# Enoyl-[acyl-carrier-protein] reductase, mitochondrial (MECR) in Felis catus [A0ABI8A2T1]

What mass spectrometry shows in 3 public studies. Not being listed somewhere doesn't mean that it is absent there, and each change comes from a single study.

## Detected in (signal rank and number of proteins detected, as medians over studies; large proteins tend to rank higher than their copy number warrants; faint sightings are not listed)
- skeletal muscle  no. 120 of 2100 (1 study)
- renal cortex  no. 1300 of 2600 (1 study)
- renal medulla  no. 1500 of 2400 (1 study)
- oocytes  no. 1800 of 3200 (1 study)